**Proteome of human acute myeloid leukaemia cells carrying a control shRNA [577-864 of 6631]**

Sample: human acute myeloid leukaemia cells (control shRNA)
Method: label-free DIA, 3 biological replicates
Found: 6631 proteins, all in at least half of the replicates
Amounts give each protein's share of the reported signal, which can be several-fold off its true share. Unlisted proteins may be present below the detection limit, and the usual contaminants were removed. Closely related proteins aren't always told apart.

| rank | gene name | amount (%) |
| --- | --- | --- |
| 577 | YWHAQ | 0.027 |
| 578 | SNRPE | 0.027 |
| 579 | PPP1CB | 0.027 |
| 580 | PSMB8 | 0.027 |
| 581 | NSF | 0.027 |
| 582 | H2AC4/H2AC11/H2AC7/… | 0.027 |
| 583 | USP5 | 0.027 |
| 584 | SF1 | 0.027 |
| 585 | CDC42 | 0.027 |
| 586 | VASP | 0.027 |
| 587 | LYPLA1 | 0.027 |
| 588 | DDX6 | 0.027 |
| 589 | RPL18A | 0.027 |
| 590 | AIFM1 | 0.027 |
| 591 | SUCLG1 | 0.026 |
| 592 | SNRNP40 | 0.026 |
| 593 | ARPC5L | 0.026 |
| 594 | COPA | 0.026 |
| 595 | NDUFB10 | 0.026 |
| 596 | METAP2 | 0.026 |
| 597 | PLEK | 0.026 |
| 598 | BOLA2 | 0.026 |
| 599 | ACP1 | 0.026 |
| 600 | CTSB | 0.026 |
| 601 | MIX23 | 0.026 |
| 602 | XRN2 | 0.026 |
| 603 | EDF1 | 0.026 |
| 604 | EIF4E | 0.026 |
| 605 | TBCA | 0.026 |
| 606 | VCP | 0.026 |
| 607 | GARS1 | 0.026 |
| 608 | GFM1 | 0.026 |
| 609 | MYDGF | 0.026 |
| 610 | EIF5B | 0.026 |
| 611 | ADK | 0.026 |
| 612 | UMPS | 0.026 |
| 613 | INTS1 | 0.026 |
| 614 | CPSF6 | 0.026 |
| 615 | MTAP | 0.025 |
| 616 | PPP1CA | 0.025 |
| 617 | GNPDA1 | 0.025 |
| 618 | TARDBP | 0.025 |
| 619 | ANXA5 | 0.025 |
| 620 | ARHGAP1 | 0.025 |
| 621 | NSUN2 | 0.025 |
| 622 | PRPF40A | 0.025 |
| 623 | VAMP8 | 0.025 |
| 624 | FERMT3 | 0.025 |
| 625 | RBM39 | 0.025 |
| 626 | MTDH | 0.025 |
| 627 | EIF4G1 | 0.025 |
| 628 | PCBP1 | 0.025 |
| 629 | PSMC1 | 0.025 |
| 630 | AHSA1 | 0.025 |
| 631 | RTN4 | 0.025 |
| 632 | PPID | 0.025 |
| 633 | MTHFD2 | 0.025 |
| 634 | SLIRP | 0.025 |
| 635 | MCM3 | 0.025 |
| 636 | YBX3 | 0.025 |
| 637 | BUB3 | 0.025 |
| 638 | RARS1 | 0.025 |
| 639 | MAEA | 0.025 |
| 640 | DCTD | 0.025 |
| 641 | ALYREF | 0.024 |
| 642 | PDCD6 | 0.024 |
| 643 | PPP3CB/PPP3CA | 0.024 |
| 644 | H2AZ1/H2AZ2 | 0.024 |
| 645 | SNRPA | 0.024 |
| 646 | ATP5IF1 | 0.024 |
| 647 | PSMD8 | 0.024 |
| 648 | MCM4 | 0.024 |
| 649 | SLC2A1 | 0.024 |
| 650 | HINT1 | 0.024 |
| 651 | BZW1 | 0.024 |
| 652 | NUP214 | 0.024 |
| 653 | UQCRQ | 0.024 |
| 654 | CCAR2 | 0.024 |
| 655 | PAFAH1B2 | 0.024 |
| 656 | PFKL | 0.024 |
| 657 | P4HA1 | 0.024 |
| 658 | ASNS | 0.024 |
| 659 | ARCN1 | 0.023 |
| 660 | LRRC59 | 0.023 |
| 661 | GMFG | 0.023 |
| 662 | PHB2 | 0.023 |
| 663 | EIF2S2 | 0.023 |
| 664 | PRKACA/PRKACB | 0.023 |
| 665 | MCM5 | 0.023 |
| 666 | EWSR1 | 0.023 |
| 667 | GPX1 | 0.023 |
| 668 | RCC2 | 0.023 |
| 669 | PPP2R2A | 0.023 |
| 670 | CPSF7 | 0.023 |
| 671 | ANXA11 | 0.023 |
| 672 | RTRAF | 0.023 |
| 673 | ECI1 | 0.023 |
| 674 | DCXR | 0.023 |
| 675 | FARSB | 0.023 |
| 676 | DBNL | 0.023 |
| 677 | LARP1 | 0.023 |
| 678 | ADSL | 0.023 |
| 679 | PRPS2/PRPS1 | 0.023 |
| 680 | MAPK1 | 0.023 |
| 681 | AHCY | 0.023 |
| 682 | BTF3L4 | 0.023 |
| 683 | SRSF10 | 0.023 |
| 684 | ESD | 0.023 |
| 685 | COX6C | 0.023 |
| 686 | IQGAP1 | 0.023 |
| 687 | EFTUD2 | 0.023 |
| 688 | CIRBP | 0.022 |
| 689 | UCHL5 | 0.022 |
| 690 | TMED9 | 0.022 |
| 691 | LMAN1 | 0.022 |
| 692 | S100A6 | 0.022 |
| 693 | ABRACL | 0.022 |
| 694 | RPLP2 | 0.022 |
| 695 | TST | 0.022 |
| 696 | LARS1 | 0.022 |
| 697 | ACO1 | 0.022 |
| 698 | MAT2B | 0.022 |
| 699 | DDX19A/DDX19B | 0.022 |
| 700 | CSTB | 0.022 |
| 701 | HSPH1 | 0.022 |
| 702 | GRSF1 | 0.022 |
| 703 | VAV1 | 0.022 |
| 704 | EIF3L | 0.022 |
| 705 | LSM4 | 0.022 |
| 706 | HNRNPA0 | 0.022 |
| 707 | DTYMK | 0.022 |
| 708 | RBM25 | 0.022 |
| 709 | CAT | 0.022 |
| 710 | RBM12 | 0.022 |
| 711 | HIBADH | 0.021 |
| 712 | AKR1C3 | 0.021 |
| 713 | RNPS1 | 0.021 |
| 714 | PMPCB | 0.021 |
| 715 | CPOX | 0.021 |
| 716 | GMPS | 0.021 |
| 717 | EXOSC6 | 0.021 |
| 718 | PFDN6 | 0.021 |
| 719 | SRRM2 | 0.021 |
| 720 | SAMHD1 | 0.021 |
| 721 | BCAP31 | 0.021 |
| 722 | PSMD14 | 0.021 |
| 723 | PFDN5 | 0.021 |
| 724 | TWF2 | 0.021 |
| 725 | SNX3 | 0.021 |
| 726 | S100A4 | 0.021 |
| 727 | PCNP | 0.021 |
| 728 | PRKDC | 0.021 |
| 729 | NOP58 | 0.021 |
| 730 | LMAN2 | 0.021 |
| 731 | PRKCSH | 0.021 |
| 732 | DDX42 | 0.021 |
| 733 | RAC3/RAC1 | 0.021 |
| 734 | BZW2 | 0.021 |
| 735 | UFC1 | 0.021 |
| 736 | CCAR1 | 0.021 |
| 737 | YWHAH | 0.021 |
| 738 | RBM8A | 0.021 |
| 739 | PDCD6IP | 0.021 |
| 740 | EIF3I | 0.02 |
| 741 | ATP5PD | 0.02 |
| 742 | PSMB9 | 0.02 |
| 743 | CLNS1A | 0.02 |
| 744 | EIF2A | 0.02 |
| 745 | PRMT5 | 0.02 |
| 746 | CASP3 | 0.02 |
| 747 | AKR7A2 | 0.02 |
| 748 | DENR | 0.02 |
| 749 | ZNF207 | 0.02 |
| 750 | ERO1A | 0.02 |
| 751 | GNG5 | 0.02 |
| 752 | RIDA | 0.02 |
| 753 | HNRNPUL1 | 0.02 |
| 754 | RABEPK | 0.02 |
| 755 | DBN1 | 0.02 |
| 756 | STXBP3 | 0.02 |
| 757 | ITGB1 | 0.02 |
| 758 | MAPRE1 | 0.02 |
| 759 | PRKCD | 0.019 |
| 760 | RBM14 | 0.019 |
| 761 | NAA10 | 0.019 |
| 762 | PGLS | 0.019 |
| 763 | GTPBP3 | 0.019 |
| 764 | ACOT1 | 0.019 |
| 765 | SAP18 | 0.019 |
| 766 | SEC23B | 0.019 |
| 767 | TOMM70 | 0.019 |
| 768 | HLA-H/HLA-A/HLA-C/… | 0.019 |
| 769 | IPO7 | 0.019 |
| 770 | NAA50 | 0.019 |
| 771 | CFAP20 | 0.019 |
| 772 | IDH1 | 0.019 |
| 773 | BCAT2 | 0.019 |
| 774 | EIF6 | 0.019 |
| 775 | SEC31A | 0.019 |
| 776 | ADPGK | 0.019 |
| 777 | NUDT5 | 0.019 |
| 778 | SUCLG2 | 0.019 |
| 779 | MED14 | 0.019 |
| 780 | ATP6V1B2 | 0.019 |
| 781 | PUF60 | 0.019 |
| 782 | MAGOHB | 0.019 |
| 783 | PSMB2 | 0.019 |
| 784 | PPP3CA | 0.018 |
| 785 | ATP6V1G1 | 0.018 |
| 786 | GAR1 | 0.018 |
| 787 | CBFB | 0.018 |
| 788 | DNPEP | 0.018 |
| 789 | KHSRP | 0.018 |
| 790 | GNS | 0.018 |
| 791 | COMT | 0.018 |
| 792 | GNAI3 | 0.018 |
| 793 | SERPINB6 | 0.018 |
| 794 | NOP56 | 0.018 |
| 795 | IGF2BP2 | 0.018 |
| 796 | EIF3F | 0.018 |
| 797 | PCK2 | 0.018 |
| 798 | COX7C | 0.018 |
| 799 | ALDH18A1 | 0.018 |
| 800 | CZIB | 0.018 |
| 801 | ALAD | 0.018 |
| 802 | MBNL2/MBNL1 | 0.018 |
| 803 | ACIN1 | 0.018 |
| 804 | NAP1L1 | 0.018 |
| 805 | PTBP2 | 0.018 |
| 806 | SNX5 | 0.018 |
| 807 | ITGB2 | 0.018 |
| 808 | GNAI2 | 0.018 |
| 809 | MPST | 0.018 |
| 810 | CASP6 | 0.018 |
| 811 | PGP | 0.018 |
| 812 | PSMC5 | 0.018 |
| 813 | UQCR10 | 0.018 |
| 814 | ARMT1 | 0.018 |
| 815 | TPD52L2 | 0.018 |
| 816 | DRAP1 | 0.018 |
| 817 | ABCF1 | 0.018 |
| 818 | CDC23 | 0.018 |
| 819 | ADAR | 0.018 |
| 820 | VDAC1 | 0.017 |
| 821 | PRPS1 | 0.017 |
| 822 | FAM136A | 0.017 |
| 823 | PSMB7 | 0.017 |
| 824 | SLC16A3 | 0.017 |
| 825 | DDX46 | 0.017 |
| 826 | PRPF8 | 0.017 |
| 827 | PPIL1 | 0.017 |
| 828 | NDUFA8 | 0.017 |
| 829 | METAP1 | 0.017 |
| 830 | PTPN11 | 0.017 |
| 831 | GRK2 | 0.017 |
| 832 | PDCD4 | 0.017 |
| 833 | VTA1 | 0.017 |
| 834 | FUBP3 | 0.017 |
| 835 | TRA2A | 0.017 |
| 836 | SSR1 | 0.017 |
| 837 | NTPCR | 0.017 |
| 838 | ARF3/ARF1 | 0.017 |
| 839 | PPP1R18 | 0.017 |
| 840 | PNN | 0.017 |
| 841 | CBS | 0.017 |
| 842 | APMAP | 0.017 |
| 843 | PPAN | 0.017 |
| 844 | NADK2 | 0.017 |
| 845 | RBM17 | 0.017 |
| 846 | ATP1B3 | 0.017 |
| 847 | CELF1 | 0.017 |
| 848 | PPP2CB/PPP2CA | 0.017 |
| 849 | VAT1 | 0.016 |
| 850 | PSMD7 | 0.016 |
| 851 | SURF4 | 0.016 |
| 852 | SBDS | 0.016 |
| 853 | RBM10 | 0.016 |
| 854 | ATP2A2 | 0.016 |
| 855 | SRP54 | 0.016 |
| 856 | CHERP | 0.016 |
| 857 | ANAPC7 | 0.016 |
| 858 | TXNDC12 | 0.016 |
| 859 | POFUT1 | 0.016 |
| 860 | CDK6 | 0.016 |
| 861 | JMJD6 | 0.016 |
| 862 | PGM2 | 0.016 |
| 863 | RAVER1 | 0.016 |
| 864 | QNG1 | 0.016 |